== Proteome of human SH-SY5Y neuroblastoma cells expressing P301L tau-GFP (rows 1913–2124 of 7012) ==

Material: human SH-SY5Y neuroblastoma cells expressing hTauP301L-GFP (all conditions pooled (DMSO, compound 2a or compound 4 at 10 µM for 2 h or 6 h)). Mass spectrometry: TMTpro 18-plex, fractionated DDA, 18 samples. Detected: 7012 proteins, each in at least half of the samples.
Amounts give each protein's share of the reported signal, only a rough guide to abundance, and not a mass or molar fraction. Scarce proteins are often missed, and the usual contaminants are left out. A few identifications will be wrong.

ATP5MG (ATP synthase F(0) complex subunit g, mitochondrial): 87 ppm; UTP25 (U3 small nucleolar RNA-associated protein 25 homolog): 87 ppm; PSMD9 (26S proteasome non-ATPase regulatory subunit 9): 87 ppm; CDKN2C (Cyclin-dependent kinase 4 inhibitor C): 87 ppm; COQ9 (Ubiquinone biosynthesis protein COQ9, mitochondrial): 87 ppm; HSPA14 (Heat shock 70 kDa protein 14): 86 ppm; C11orf98 (Uncharacterized protein C11orf98): 86 ppm; PALLD (Palladin): 86 ppm; ASCC3 (Activating signal cointegrator 1 complex subunit 3): 86 ppm; NSA2 (Ribosome biogenesis protein NSA2 homolog): 86 ppm; IWS1 (Protein IWS1 homolog): 86 ppm; CAPZA2 (F-actin-capping protein subunit alpha-2): 86 ppm; NUB1 (NEDD8 ultimate buster 1): 86 ppm; CNPY2 (Protein canopy homolog 2): 86 ppm; SRRM1 (Serine/arginine repetitive matrix protein 1): 86 ppm; BCAT1 (Branched-chain-amino-acid aminotransferase, cytosolic): 86 ppm; RAB4A (Ras-related protein Rab-4A): 86 ppm; MTHFD2 (Bifunctional methylenetetrahydrofolate dehydrogenase/cyclohydrolase, mitochondrial): 86 ppm; SNAP25 (Synaptosomal-associated protein 25): 86 ppm; TRIM25 (E3 ubiquitin/ISG15 ligase TRIM25): 85 ppm; SATB1 (DNA-binding protein SATB1): 85 ppm; BRK1 (Protein BRICK1): 85 ppm; RSBN1L (Lysine-specific demethylase RSBN1L): 85 ppm; RAB35 (Ras-related protein Rab-35): 85 ppm; PREPL (Prolyl endopeptidase-like): 85 ppm.
SEH1L (Nucleoporin SEH1): 85 ppm; MRPL49 (Large ribosomal subunit protein mL49): 85 ppm; FHOD1 (FH1/FH2 domain-containing protein 1): 85 ppm; PCM1 (Pericentriolar material 1 protein): 85 ppm; WDR26 (WD repeat-containing protein 26): 85 ppm; ICA1 (Islet cell autoantigen 1): 85 ppm; COPS5 (COP9 signalosome complex subunit 5): 85 ppm; PDLIM5 (PDZ and LIM domain protein 5): 85 ppm; BUB1B (Mitotic checkpoint serine/threonine-protein kinase BUB1 beta): 85 ppm; EIF6 (Eukaryotic translation initiation factor 6): 85 ppm; UQCRH/UQCRHL (Cytochrome b-c1 complex subunit 6, mitochondrial): 85 ppm; MRPS18A (Large ribosomal subunit protein mL66): 85 ppm; ENY2 (Transcription and mRNA export factor ENY2): 85 ppm; MRPS23 (Small ribosomal subunit protein mS23): 85 ppm; ARL6IP5 (PRA1 family protein 3): 85 ppm; TRMT1L (tRNA (guanine(27)-N(2))-dimethyltransferase): 85 ppm; NAA25 (N-alpha-acetyltransferase 25, NatB auxiliary subunit): 85 ppm; AARS2 (Alanine--tRNA ligase, mitochondrial): 85 ppm; C19orf53 (Leydig cell tumor 10 kDa protein homolog): 84 ppm; EMG1 (Ribosomal RNA small subunit methyltransferase NEP1): 84 ppm; CPT2 (Carnitine O-palmitoyltransferase 2, mitochondrial): 84 ppm; C12orf57 (Protein C10): 84 ppm; ZNF462 (Zinc finger protein 462): 84 ppm; GRHPR (Glyoxylate reductase/hydroxypyruvate reductase): 84 ppm; RNF214 (RING finger protein 214): 84 ppm.
HMBS (Porphobilinogen deaminase): 84 ppm; HNRNPH2 (Heterogeneous nuclear ribonucleoprotein H2): 84 ppm; CAMK2D (Calcium/calmodulin-dependent protein kinase type II subunit delta): 84 ppm; DHCR24 (Delta(24)-sterol reductase): 84 ppm; EIPR1 (EARP and GARP complex-interacting protein 1): 84 ppm; NOP14 (Nucleolar protein 14): 84 ppm; CHMP4B (Charged multivesicular body protein 4b): 84 ppm; FAHD1 (Oxaloacetate tautomerase FAHD1, mitochondrial): 83 ppm; GABARAPL2 (Gamma-aminobutyric acid receptor-associated protein-like 2): 83 ppm; STAG1 (Cohesin subunit SA-1): 83 ppm; MACROD1 (ADP-ribose glycohydrolase MACROD1): 83 ppm; GEMIN4 (Gem-associated protein 4): 83 ppm; ZNF512 (Zinc finger protein 512): 83 ppm; ADPRS (ADP-ribosylhydrolase ARH3): 83 ppm; RABL6 (Rab-like protein 6): 83 ppm; PARVA (Alpha-parvin): 83 ppm; NOP53 (Ribosome biogenesis protein NOP53): 83 ppm; THEM6 (Protein THEM6): 83 ppm; ACYP1 (Acylphosphatase-1): 83 ppm; EPS15L1 (Epidermal growth factor receptor substrate 15-like 1): 83 ppm; NIFK (MKI67 FHA domain-interacting nucleolar phosphoprotein): 83 ppm; NAXE (NAD(P)H-hydrate epimerase): 82 ppm; NDUFA10 (NADH dehydrogenase [ubiquinone] 1 alpha subcomplex subunit 10, mitochondrial): 82 ppm; PELO (Protein pelota homolog): 82 ppm; BDH2 (Dehydrogenase/reductase SDR family member 6): 82 ppm.
MRPL39 (Large ribosomal subunit protein mL39): 82 ppm; USP47 (Ubiquitin carboxyl-terminal hydrolase 47): 82 ppm; MYDGF (Myeloid-derived growth factor): 82 ppm; CDK12 (Cyclin-dependent kinase 12): 82 ppm; SEZ6L2 (Seizure 6-like protein 2): 82 ppm; CLGN (Calmegin): 82 ppm; SEPTIN5 (Septin-5): 82 ppm; OARD1 (ADP-ribose glycohydrolase OARD1): 82 ppm; MSTO1 (Protein misato homolog 1): 82 ppm; LARP4B (La-related protein 4B): 82 ppm; MRPL43 (Large ribosomal subunit protein mL43): 82 ppm; STRN (Striatin): 82 ppm; SNX27 (Sorting nexin-27): 81 ppm; SNRPD1 (Small nuclear ribonucleoprotein Sm D1): 81 ppm; FAF1 (FAS-associated factor 1): 81 ppm; PGP (Glycerol-3-phosphate phosphatase): 81 ppm; ABCF3 (ATP-binding cassette sub-family F member 3): 81 ppm; NUDT1 (Oxidized purine nucleoside triphosphate hydrolase): 81 ppm; VTA1 (Vacuolar protein sorting-associated protein VTA1 homolog): 81 ppm; CMBL (Carboxymethylenebutenolidase homolog): 81 ppm; GLUL (Glutamine synthetase): 81 ppm; SMC6 (Structural maintenance of chromosomes protein 6): 81 ppm; TRIO (Triple functional domain protein): 81 ppm; FOXK1 (Forkhead box protein K1): 81 ppm; UROD (Uroporphyrinogen decarboxylase): 81 ppm.
AP1M1 (AP-1 complex subunit mu-1): 80 ppm; GOLGA2 (Golgin subfamily A member 2): 80 ppm; EXOC8 (Exocyst complex component 8): 80 ppm; GRWD1 (Glutamate-rich WD repeat-containing protein 1): 80 ppm; DIMT1 (Dimethyladenosine transferase): 80 ppm; S100A6 (Protein S100-A6): 80 ppm; NUCB1 (Nucleobindin-1): 80 ppm; ITGA1 (Integrin alpha-1): 80 ppm; ZC3H14 (Zinc finger CCCH domain-containing protein 14): 80 ppm; RIC8A (Chaperone Ric-8A): 80 ppm; PHF14 (PHD finger protein 14): 80 ppm; CUL4A (Cullin-4A): 80 ppm; PTPN1 (Tyrosine-protein phosphatase non-receptor type 1): 80 ppm; PAIP1 (Polyadenylate-binding protein-interacting protein 1): 80 ppm; NHLRC2 (NHL repeat-containing protein 2): 80 ppm; AAAS (Aladin): 80 ppm; UTP6 (U3 small nucleolar RNA-associated protein 6 homolog): 80 ppm; ZNF598 (E3 ubiquitin-protein ligase ZNF598): 79 ppm; ARHGAP35 (Rho GTPase-activating protein 35): 79 ppm; ANXA11 (Annexin A11): 79 ppm; TRIR (Telomerase RNA component interacting RNase): 79 ppm; DNAAF10 (Dynein axonemal assembly factor 10): 79 ppm; SETD2 (Histone-lysine N-methyltransferase SETD2): 79 ppm; MEPCE (7SK snRNA methylphosphate capping enzyme): 79 ppm; ATP5ME (ATP synthase F(0) complex subunit e, mitochondrial): 79 ppm.
HEXA (Beta-hexosaminidase subunit alpha): 79 ppm; MRPL45 (Large ribosomal subunit protein mL45): 79 ppm; FXR2 (RNA-binding protein FXR2): 79 ppm; WAPL (Wings apart-like protein homolog): 79 ppm; DDX10 (Probable ATP-dependent RNA helicase DDX10): 79 ppm; NDUFAF4 (NADH dehydrogenase [ubiquinone] 1 alpha subcomplex assembly factor 4): 78 ppm; KRR1 (KRR1 small subunit processome component homolog): 78 ppm; PRRC2B (Protein PRRC2B): 78 ppm; LEO1 (RNA polymerase-associated protein LEO1): 78 ppm; ILVBL (2-hydroxyacyl-CoA lyase 2): 78 ppm; SRC (Proto-oncogene tyrosine-protein kinase Src): 78 ppm; TFG (Protein TFG): 78 ppm; HECTD1 (E3 ubiquitin-protein ligase HECTD1): 78 ppm; ZMYM4 (Zinc finger MYM-type protein 4): 78 ppm; POLR2E (DNA-directed RNA polymerases I, II, and III subunit RPABC1): 78 ppm; TOMM34 (Mitochondrial import receptor subunit TOM34): 78 ppm; CASK (Peripheral plasma membrane protein CASK): 78 ppm; MRPL24 (Large ribosomal subunit protein uL24m): 78 ppm; PACSIN2 (Protein kinase C and casein kinase substrate in neurons protein 2): 77 ppm; CRACD (Capping protein-inhibiting regulator of actin dynamics): 77 ppm; GCDH (Glutaryl-CoA dehydrogenase, mitochondrial): 77 ppm; GAK (Cyclin-G-associated kinase): 77 ppm; CDK5RAP3 (CDK5 regulatory subunit-associated protein 3): 77 ppm; DIS3L2 (DIS3-like exonuclease 2): 77 ppm; CCDC86 (Coiled-coil domain-containing protein 86): 77 ppm.
MME (Neprilysin): 77 ppm; DPF2 (Zinc finger protein ubi-d4): 77 ppm; PTGES2 (Prostaglandin E synthase 2): 77 ppm; SETDB1 (Histone-lysine N-methyltransferase SETDB1): 77 ppm; CHMP1B (Charged multivesicular body protein 1b): 77 ppm; EXOSC7 (Exosome complex component RRP42): 77 ppm; USP13 (Ubiquitin carboxyl-terminal hydrolase 13): 77 ppm; LRWD1 (Leucine-rich repeat and WD repeat-containing protein 1): 77 ppm; MAPRE3 (Microtubule-associated protein RP/EB family member 3): 76 ppm; CLIP2 (CAP-Gly domain-containing linker protein 2): 76 ppm; PHPT1 (14 kDa phosphohistidine phosphatase): 76 ppm; ALDH16A1 (Aldehyde dehydrogenase family 16 member A1): 76 ppm; MPHOSPH6 (M-phase phosphoprotein 6): 76 ppm; TATDN1 (Deoxyribonuclease TATDN1): 76 ppm; ACO1 (Cytoplasmic aconitate hydratase): 76 ppm; PGRMC2 (Membrane-associated progesterone receptor component 2): 76 ppm; UQCRQ (Cytochrome b-c1 complex subunit 8): 76 ppm; SNCA (Alpha-synuclein): 76 ppm; XPOT (Exportin-T): 76 ppm; AKT1 (RAC-alpha serine/threonine-protein kinase): 76 ppm; MBD3 (Methyl-CpG-binding domain protein 3): 76 ppm; CYB5R3 (NADH-cytochrome b5 reductase 3): 76 ppm; ALDH1B1 (Aldehyde dehydrogenase X, mitochondrial): 76 ppm; RBBP7 (Histone-binding protein RBBP7): 76 ppm; ARF5 (ADP-ribosylation factor 5): 76 ppm.
PRKRA (Interferon-inducible double-stranded RNA-dependent protein kinase activator A): 75 ppm; HSD17B12 (Very-long-chain 3-oxoacyl-CoA reductase): 75 ppm; ADO (2-aminoethanethiol dioxygenase): 75 ppm; PLS3 (Plastin-3): 75 ppm; GSDME (Gasdermin-E): 75 ppm; SREK1 (Splicing regulatory glutamine/lysine-rich protein 1): 75 ppm; FAM50A (Protein FAM50A): 75 ppm; TMED10 (Transmembrane emp24 domain-containing protein 10): 75 ppm; VPS41 (Vacuolar protein sorting-associated protein 41 homolog): 75 ppm; WNK1 (Serine/threonine-protein kinase WNK1): 75 ppm; TRIM33 (E3 ubiquitin-protein ligase TRIM33): 75 ppm; DYNLL2 (Dynein light chain 2, cytoplasmic): 75 ppm; GAPVD1 (GTPase-activating protein and VPS9 domain-containing protein 1): 75 ppm; ITPA (Inosine triphosphate pyrophosphatase): 75 ppm; PLRG1 (Pleiotropic regulator 1): 75 ppm; ELAVL3 (ELAV-like protein 3): 75 ppm; EIF2B4 (Translation initiation factor eIF2B subunit delta): 75 ppm; FAM120A (Constitutive coactivator of PPAR-gamma-like protein 1): 75 ppm; MYG1 (MYG1 exonuclease): 75 ppm; PI4K2A (Phosphatidylinositol 4-kinase type 2-alpha): 74 ppm; ATP6V1H (V-type proton ATPase subunit H): 74 ppm; TECR (Very-long-chain enoyl-CoA reductase): 74 ppm; CMTR1 (Cap-specific mRNA (nucleoside-2'-O-)-methyltransferase 1): 74 ppm; DNAJC13 (DnaJ homolog subfamily C member 13): 74 ppm; PIK3C2A (Phosphatidylinositol 4-phosphate 3-kinase C2 domain-containing subunit alpha): 74 ppm.
EXOC4 (Exocyst complex component 4): 74 ppm; SYT1/SYT2 (Synaptotagmin-1): 74 ppm; GNB1 (Guanine nucleotide-binding protein G(I)/G(S)/G(T) subunit beta-1): 74 ppm; ATP5PF (ATP synthase peripheral stalk subunit F6, mitochondrial): 74 ppm; KYAT3 (Kynurenine--oxoglutarate transaminase 3): 74 ppm; VPS18 (Vacuolar protein sorting-associated protein 18 homolog): 74 ppm; WDR77 (Methylosome protein WDR77): 74 ppm; NIPBL (Nipped-B-like protein): 74 ppm; PDE7A (High affinity 3',5'-cyclic-AMP phosphodiesterase 7A): 74 ppm; CNPY3 (Protein canopy homolog 3): 74 ppm; SERF2 (Small EDRK-rich factor 2): 74 ppm; CSNK1E (Casein kinase I isoform epsilon): 74 ppm.